## COMMD9 (COMM domain containing 9) in Macaca fascicularis

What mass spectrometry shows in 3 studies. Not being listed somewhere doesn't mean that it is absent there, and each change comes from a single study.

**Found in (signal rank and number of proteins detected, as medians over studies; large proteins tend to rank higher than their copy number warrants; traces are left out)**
  spinal cord | no. 2100 of 5200 (1 study)
  liver | no. 2400 of 4300 (1 study)
  cerebral cortex | no. 2800 of 5300 (1 study)

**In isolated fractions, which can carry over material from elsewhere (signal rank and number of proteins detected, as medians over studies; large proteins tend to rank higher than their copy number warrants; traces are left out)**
  cerebral cortex, synaptosomes | no. 1600 of 7900 (1 study)